## Homo sapiens Melanoma-associated antigen D1 (MAGED1) (entries 1 to 207 of 414)

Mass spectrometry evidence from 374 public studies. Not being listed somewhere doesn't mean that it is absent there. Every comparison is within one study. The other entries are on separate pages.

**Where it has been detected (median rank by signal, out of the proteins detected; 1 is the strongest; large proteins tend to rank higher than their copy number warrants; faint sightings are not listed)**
- C3A cells — no. 530 of 3400 (1 study)
- iPSC-derived neuronal cells — no. 1100 of 7600 (1 study)
- MAST109 cells — no. 1500 of 8700 (1 study)
- Mast97 cells — no. 1800 of 8700 (1 study)
- iPSC-derived neural cells — no. 1900 of 8300 (1 study)
- KCNR cells — no. 2000 of 8700 (1 study)
- HFFF-TERT fibroblasts (Homo sapiens with human cytomegalovirus) — no. 1700 of 5800 (1 study)
- RCC4 cells — no. 1800 of 6300 (1 study)
- pluripotent stem cells — no. 1700 of 5600 (1 study)
- stem cell-derived cerebral organoids — no. 1800 of 5600 (1 study)
- MCF7 and T47D cells — no. 2100 of 7400 (1 study)
- foreskin fibroblasts — no. 2100 of 7200 (1 study)
- ERα-CALUX cells — no. 1700 of 4700 (1 study)
- embryoid bodies — no. 2200 of 7200 (1 study)
- mesangial cells — no. 2200 of 6800 (1 study)
- CHME3 cells — no. 1600 of 3800 (1 study)
- bone marrow mesenchymal stem cells — no. 2000 of 5500 (2 studies, 1900 to 2100)
- TIG-3 cells — no. 2200 of 6700 (1 study)
- iPSC-derived astrocytes (Homo sapiens with JC polyomavirus) — no. 2400 of 7600 (1 study)
- hTERT RPE-1 cells — no. 2400 of 7100 (3 studies, 2000 to 2900)
- SaOS-2 cells — no. 2400 of 7000 (1 study)
- MD55A3 cells — no. 2500 of 7700 (1 study)
- kidney tubular epithelial cells — no. 2800 of 9200 (1 study)
- neuroepithelial stem cells — no. 1700 of 3200 (1 study)
- QBI-293 cells — no. 2500 of 7000 (1 study)
- NCI-H929 cells — no. 2800 of 8500 (1 study)
- pancreatic β-like cell spheroids — no. 1500 of 2400 (1 study)
- glioblastoma cells — no. 2800 of 8700 (2 studies, 2100 to 3500)
- LNCaP AI cells — no. 2500 of 6700 (1 study)
- HEK293A cells — no. 2100 of 4400 (1 study)
- MDA-MB-415 cells — no. 2000 of 4000 (1 study)
- HEK293T cells — no. 2400 of 6000 (28 studies, middle half 2200 to 3800)
- HFFF2 cells — no. 2600 of 6700 (1 study)
- cancer-associated fibroblasts — no. 2500 of 6400 (1 study)
- osteosarcoma cells — no. 2700 of 7100 (1 study)
- ARPE-19 cells — no. 2900 of 8300 (1 study)
- SNU-423 cells — no. 2600 of 6600 (1 study)
- osteoblasts — no. 2700 of 7100 (1 study)
- diffuse intrinsic pontine glioma cells — no. 1900 of 3300 (1 study)
- BT-549 cells — no. 2600 of 6100 (2 studies, 2500 to 2600)
- mesenchymal stem cells — no. 2700 of 6900 (2 studies, 2400 to 3000)
- fibroblasts (Homo sapiens with Murine respirovirus) — no. 2800 of 7300 (1 study)
- cerebral organoids — no. 2800 of 7200 (4 studies, 2000 to 3200)
- Merkel cell carcinoma xenograft tumor (Homo sapiens with Mus musculus) — no. 3400 of 11000 (1 study)
- U2OS cells — no. 2700 of 6700 (11 studies, middle half 2300 to 3500)
- IMR-90 cells — no. 2900 of 7500 (1 study)
- HAP1 cells — no. 2900 of 7100 (9 studies, middle half 2200 to 3800)
- embryonic stem cells — no. 3100 of 8100 (4 studies, 1900 to 4800)
- H226 cells — no. 2000 of 3100 (1 study)
- PC-3 cells — no. 2900 of 6900 (7 studies, 2300 to 4600)
- NT2-D1 cells — no. 2500 of 5000 (1 study)
- OV231 cells — no. 3000 of 7200 (1 study)
- valve interstitial cells — no. 3100 of 7600 (1 study)
- trophectoderm-like cells — no. 3300 of 8600 (1 study)
- myoblasts (Homo sapiens with Zika virus) — no. 2100 of 3300 (1 study)
- iPSC-derived macrophages — no. 3500 of 9100 (1 study)
- A549-ACE2 cells — no. 2600 of 5100 (1 study)
- induced neurons — no. 3200 of 7600 (3 studies, 2700 to 4200)
- coronary artery smooth muscle cells — no. 2300 of 4000 (1 study)
- A549-hACE2 cells — no. 3000 of 6700 (1 study)
- HEK293 cells — no. 3100 of 7100 (16 studies, middle half 2200 to 4300)
- induced pluripotent stem cells — no. 3300 of 7800 (11 studies, middle half 2600 to 3800)
- myoblasts — no. 2200 of 3400 (1 study)
- Expi293F cells — no. 2200 of 3400 (1 study)
- neural stem cells — no. 3500 of 8400 (2 studies, 3100 to 3800)
- LNCaP cells — no. 3300 of 7400 (2 studies, 2500 to 4100)
- KMS-34 cells — no. 2600 of 4700 (1 study)
- breast tumor — no. 2800 of 5400 (2 studies, 1600 to 4100)
- NCI-H1975 cells — no. 3400 of 7900 (1 study)
- HFFF-TERT fibroblasts — no. 3200 of 6900 (2 studies)
- SH-SY5Y cells — no. 3300 of 7500 (11 studies, middle half 2200 to 4200)
- dermal microvascular endothelial cells — no. 3200 of 6700 (2 studies, 3000 to 3300)
- brain — no. 3100 of 6300 (1 study)
- MO3.13 cells — no. 2200 of 3100 (1 study)
- Purkinje cells — no. 2300 of 3400 (1 study)
- BT-474 cells — no. 3000 of 5800 (4 studies, 2600 to 3900)
- trophoblast stem cells — no. 2600 of 4400 (1 study)
- A549-hACE2 cells (Homo sapiens with Severe acute respiratory syndrome coronavirus 2) — no. 3200 of 6700 (1 study)
- differentiated neurons — no. 2200 of 3200 (1 study)
- BT-20 cells — no. 3600 of 8100 (1 study)
- NALM-6 cells — no. 3600 of 8100 (1 study)
- MRC-5 cells (Homo sapiens with Simian adenovirus Y25 with Severe acute respiratory syndrome coronavirus 2) — no. 3100 of 5900 (1 study)
- Jurkat cells — no. 3500 of 7500 (7 studies, 1900 to 5200)
- blood outgrowth endothelial cells — no. 3700 of 8300 (1 study)
- HUVEC-CS cells — no. 3100 of 5900 (1 study)
- brain endothelial cells — no. 3700 of 8500 (1 study)
- VL-17A cells — no. 3200 of 6100 (1 study)
- A-498 cells — no. 3500 of 7400 (1 study)
- D283 Med cells — no. 4000 of 9600 (1 study)
- liver endothelial cells — no. 3700 of 8400 (1 study)
- MRC-5 cells — no. 3100 of 5900 (1 study)
- skin fibroblasts — no. 2500 of 3800 (3 studies, 1800 to 3800)
- MIA PaCa-2 cells — no. 3100 of 5700 (4 studies, 3100 to 3500)
- HepG2 cells — no. 3700 of 7900 (10 studies, middle half 3000 to 5200)
- BE(2)-C cells — no. 3600 of 7400 (1 study)
- A549-ACE2 cells (Homo sapiens with Severe acute respiratory syndrome coronavirus 2) — no. 3000 of 5200 (1 study)
- glioma stem cells — no. 3800 of 8500 (2 studies, 3500 to 4100)
- prostate cancer cells — no. 3200 of 5800 (2 studies, 180 to 6100)
- 1BR3-hTERT cells — no. 3600 of 7400 (1 study)
- aortic endothelial cells — no. 3900 of 8600 (1 study)
- NCI-H660 cells — no. 4100 of 9500 (1 study)
- T47D cells — no. 3100 of 5300 (2 studies, 2300 to 3800)
- HMC3 cells — no. 3800 of 8100 (2 studies, 3600 to 3900)
- fibroblasts — no. 3500 of 7000 (2 studies, 2800 to 4200)
- H9 embryonic stem cells — no. 2800 of 4600 (1 study)
- HL-60 cells — no. 3200 of 5600 (2 studies, 2300 to 4000)
- kidney endothelial cells — no. 3900 of 8500 (1 study)
- hepatic stellate cells — no. 3400 of 6400 (1 study)
- A549 cells (Homo sapiens with Simian adenovirus Y25 with Severe acute respiratory syndrome coronavirus 2) — no. 3400 of 6400 (1 study)
- iPSC-derived astrocytes — no. 3600 of 6900 (2 studies, 3500 to 3600)
- K029A cells — no. 3500 of 6600 (1 study)
- tumor — no. 3400 of 6200 (1 study)
- lung tumor — no. 3600 of 6800 (2 studies, 2500 to 4700)
- OV81.2 cells — no. 3700 of 7200 (1 study)
- lung endothelial cells — no. 4000 of 8500 (1 study)
- midbrain organoids — no. 3500 of 6300 (1 study)
- WM239A cells — no. 3700 of 7200 (1 study)
- RKO cells — no. 3700 of 7100 (2 studies, 3300 to 4200)
- giant cell tumor of bone cells — no. 3700 of 7000 (1 study)
- medulloblastoma — no. 4000 of 8200 (1 study)
- choroid plexus organoids — no. 3500 of 6300 (1 study)
- cardiac endothelial cells — no. 4100 of 8400 (1 study)
- MelJuSo cells — no. 3600 of 6700 (1 study)
- medulloblastoma tumor — no. 4100 of 8300 (1 study)
- head and neck squamous cell carcinoma tumor — no. 4300 of 9200 (1 study)
- Hs 578T cells — no. 3300 of 5500 (1 study)
- A375 cells — no. 4300 of 9000 (1 study)
- SK-MEL-28 cells — no. 4700 of 11000 (1 study)
- HFF-1 cells — no. 3800 of 7200 (2 studies, 3400 to 4200)
- HFFF2 cells (Homo sapiens with Human betaherpesvirus 5) — no. 3700 of 6800 (1 study)
- A673 cells — no. 3500 of 5900 (2 studies, 3400 to 3500)
- melanoma cells — no. 3900 of 7400 (1 study)
- SW1990 cells — no. 3800 of 7000 (1 study)
- iPSC-derived cardiomyocyte differentiation culture — no. 3000 of 4400 (1 study)
- DAOY cells — no. 3800 of 7000 (1 study)
- dental pulp stem cells — no. 3000 of 4400 (1 study)
- cortical organoids — no. 3400 of 5400 (2 studies, 3300 to 3400)
- iPSC-derived cardioids — no. 3100 of 4600 (1 study)
- A549 cells — no. 3900 of 7400 (14 studies, middle half 3100 to 4900)
- bone marrow mesenchymal stromal cells — no. 3500 of 5800 (1 study)
- iPSC-derived endothelial cells — no. 3700 of 6700 (1 study)
- endothelial colony forming cells — no. 4200 of 8300 (1 study)
- MDA-MB-231 cells — no. 3500 of 5700 (3 studies, 3100 to 4800)
- induced hepatocytes — no. 3600 of 5900 (1 study)
- SNU-387 cells — no. 3700 of 6300 (2 studies, 2300 to 5100)
- EA.hy926 cells — no. 4200 of 7900 (2 studies, 3800 to 4500)
- iPSC-derived midbrain progenitor cells — no. 3800 of 6700 (1 study)
- RD cells — no. 4100 of 7700 (2 studies, 3500 to 4700)
- iPSC-derived dopaminergic neurons — no. 4400 of 8800 (1 study)
- retinal pigment epithelium — no. 4000 of 7100 (1 study)
- GAMG cells — no. 3900 of 6600 (1 study)
- GSC456 glioblastoma stem cells — no. 4000 of 7000 (1 study)
- iPSC-derived neurons — no. 4100 of 7500 (4 studies, 1200 to 5200)
- U-87 MG cells — no. 3400 of 4900 (2 studies, 1700 to 5000)
- KBM-7 cells — no. 4200 of 7500 (1 study)
- HPNE cells — no. 3400 of 4900 (1 study)
- MCF-7 cells — no. 4100 of 7300 (12 studies, middle half 3600 to 4500)
- pericytes — no. 3900 of 6500 (1 study)
- HUVEC — no. 4500 of 8900 (2 studies, 4000 to 5000)
- dermal fibroblasts — no. 3700 of 5900 (3 studies, 2100 to 5800)
- BJ-5ta cells — no. 3900 of 6400 (1 study)
- liver sinusoidal endothelial cells — no. 4000 of 6800 (1 study)
- SUM159PT cells — no. 3800 of 6200 (2 studies, 3000 to 4700)
- LM2 cells — no. 4100 of 7100 (1 study)
- iPS cells — no. 4100 of 7100 (2 studies, 1700 to 6600)
- GP2d cells — no. 3900 of 6200 (1 study)
- Caco-2 cells — no. 4200 of 7400 (1 study)
- pleura — no. 3700 of 5500 (1 study)
- HFFF-TERT fibroblasts (Homo sapiens with Human betaherpesvirus 5) — no. 4100 of 7000 (2 studies, 3900 to 4400)
- Hep3B2.1-7 cells — no. 4000 of 6600 (1 study)
- SW620 cells — no. 4100 of 6800 (3 studies, 3800 to 4300)
- lentoid bodies — no. 4700 of 8700 (1 study)
- Caco-2 cells (Homo sapiens with Severe acute respiratory syndrome coronavirus 2) — no. 4300 of 7400 (1 study)
- T-ALL cells — no. 4300 of 7500 (1 study)
- MFM223 and MDA-MB-231 cells — no. 4200 of 6900 (1 study)
- 293T cells — no. 4400 of 7600 (1 study)
- 22Rv1 cells — no. 4400 of 7300 (1 study)
- breast — no. 3900 of 5900 (1 study)
- DU145 cells — no. 4000 of 6000 (1 study)
- renal proximal tubular epithelial cells (Homo sapiens with BK polyomavirus) — no. 4400 of 7500 (1 study)
- HT-29 cells — no. 4900 of 9100 (3 studies, 2500 to 5700)
- luminal progenitor cells — no. 3900 of 5800 (1 study)
- 293T cells (Homo sapiens with Severe acute respiratory syndrome coronavirus 2) — no. 4500 of 7600 (1 study)
- Huh7 cells — no. 4400 of 7200 (1 study)
- KYSE-270 cells — no. 4700 of 8300 (1 study)
- PANC-1 cells — no. 4800 of 8500 (2 studies, 4500 to 5100)
- cancer cell lines — no. 4200 of 6600 (1 study)
- iPSC-derived cardiomyocytes — no. 4200 of 6500 (3 studies, 3000 to 4900)
- NCI-H2030 cells — no. 4700 of 7900 (1 study)
- proximal tubular epithelial cells — no. 4200 of 6400 (1 study)
- SK-N-BE(2) cells — no. 4300 of 6600 (2 studies, 3900 to 4700)
- renal proximal tubular epithelial cells — no. 4600 of 7500 (1 study)
- pericytes (Homo sapiens with Severe acute respiratory syndrome coronavirus 2) — no. 4300 of 6500 (1 study)
- pericytes (Homo sapiens with Human immunodeficiency virus 1 with Severe acute respiratory syndrome coronavirus 2) — no. 4300 of 6500 (1 study)
- SW480 cells — no. 4900 of 8200 (4 studies, 3500 to 6300)
- Calu-3 cells (Homo sapiens with Severe acute respiratory syndrome coronavirus 2) — no. 4600 of 7400 (1 study)
- PEO1 cells — no. 4300 of 6300 (1 study)
- ovarian tumor — no. 4700 of 7300 (1 study)
- HCT116 cells — no. 5100 of 8500 (6 studies, 4400 to 6300)
- SNU-C5 cells — no. 5000 of 8000 (1 study)
- iPSC-derived retinal pigment epithelium — no. 4800 of 7600 (1 study)
- Calu-3 cells — no. 4800 of 7400 (1 study)
- A2780 cells — no. 4900 of 7600 (2 studies, 4700 to 5000)
- adrenal gland — no. 4700 of 6900 (2 studies, 4400 to 4900)
- cholangiocytes — no. 4900 of 7500 (1 study)
- fibroblasts (Homo sapiens with human cytomegalovirus) — no. 4600 of 6600 (1 study)
- SNU-C5 cells (Homo sapiens with Escherichia coli) — no. 5400 of 9100 (1 study)